## NP_001090941.1 (SRA stem-loop-interacting RNA-binding protein, mitochondrial) in Sus scrofa

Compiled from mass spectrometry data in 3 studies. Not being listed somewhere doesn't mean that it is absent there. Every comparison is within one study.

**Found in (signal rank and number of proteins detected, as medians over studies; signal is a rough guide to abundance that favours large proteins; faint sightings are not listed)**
• heart	rank 1100 of 1700 (1 study)
• skeletal muscle (thigh)	rank 1100 of 1700 (1 study)
• muscle satellite cells	rank 1500 of 2700 (1 study)